# Arabidopsis thaliana At5g12940 Leucine-rich repeat (LRR) family protein

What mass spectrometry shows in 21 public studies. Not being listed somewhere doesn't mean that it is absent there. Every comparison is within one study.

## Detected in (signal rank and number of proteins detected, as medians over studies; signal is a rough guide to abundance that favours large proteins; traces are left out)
leaf epidermis (Arabidopsis thaliana with Fusarium graminearum) [rank 1000 of 3600 (1 study)]
leaf epidermis [rank 1100 of 3700 (1 study)]
shoot [rank 1600 of 6100 (2 studies, 600 to 2700)]
root [rank 1900 of 7100 (4 studies, 320 to 2200)]
mature pollen [rank 1600 of 3700 (1 study)]
seedling [rank 2300 of 5000 (7 studies, 1400 to 3400)]
seed [rank 3400 of 7800 (1 study)]
whole plant [rank 3200 of 6500 (3 studies, 2900 to 3300)]

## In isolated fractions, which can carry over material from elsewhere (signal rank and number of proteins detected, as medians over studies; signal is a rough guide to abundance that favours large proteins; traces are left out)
leaf, cell wall [rank 310 of 2300 (1 study)]
rosette, apoplast [rank 220 of 820 (1 study)]
root, plasma membrane [rank 630 of 4800 (1 study)]

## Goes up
roots of 11-day-old Arabidopsis thaliana seedlings; 10 mM KNO3 vs 1 mM KNO3, in anac mutant: 1.6× (n=3)
seeds of Arabidopsis thaliana accession Col-0; imbibed (48 h) vs after-ripened seeds, monosomal fraction: 2.8× (n=3)
seeds of Arabidopsis thaliana accession Col-0; imbibed (48 h) vs freshly harvested seeds, polysomal fraction: 3.9× (n=3)

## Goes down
apoplastic cell wall-associated proteins extracted with CaCl2 from rosettes of Arabidopsis thaliana accession Col-0; cold acclimation vs non-acclimated: 2.4× (n=4)
seeds of Arabidopsis thaliana accession Cvi-0; imbibed (48 h) vs after-ripened seeds, monosomal fraction: 1.9× (n=3)
seeds of Arabidopsis thaliana accession Cvi-0 vs seeds of Arabidopsis thaliana accession Col-0; Cvi-0 vs Col-0, imbibed seeds, monosomal fraction: 4.7× (n=3)
seeds of Arabidopsis thaliana accession Cvi-0 vs seeds of Arabidopsis thaliana accession Col-0; Cvi-0 vs Col-0, imbibed seeds, polysomal fraction: 4.3× (n=3)
whole seedlings of Arabidopsis thaliana Col-0 grown 3 days in the dark; 48 h white light vs 0 h (etiolated): 1.8× (n=3)
whole seedlings of Arabidopsis thaliana Col-0 grown 3 days in the dark; 72 h white light vs 0 h (etiolated): 2.6× (n=3)
whole seedlings of Arabidopsis thaliana Col-0 grown 3 days in the dark; 96 h white light vs 0 h (etiolated): 2.8× (n=3)
seedlings of Arabidopsis thaliana Col-0; 150 mM NaCl for 2 days vs untreated, in Col-0: 2.6× (n=3)
Arabidopsis thaliana Col-0 plants; nitrogen starvation vs control with nitrogen: 1.9× (n=4)
Arabidopsis thaliana plants; nitrogen starvation vs control with nitrogen, in atg5 knockout: 2.9× (n=4)
Arabidopsis thaliana plants; nitrogen starvation vs control with nitrogen, in atg7 knockout: 5× (n=4)
Arabidopsis thaliana plants; nitrogen starvation vs control with nitrogen, in atg8 nine-gene mutant: 2.1× (n=4)

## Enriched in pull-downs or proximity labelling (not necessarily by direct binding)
AtGRP7 RNA-bait pull-downs from nuclear protein extract of Arabidopsis thaliana seedlings vs empty-bead pull-downs from nuclear protein extract of Arabidopsis thaliana seedlings; AtGRP7 RNA bait pull-down vs empty beads: 7.3× (n=4)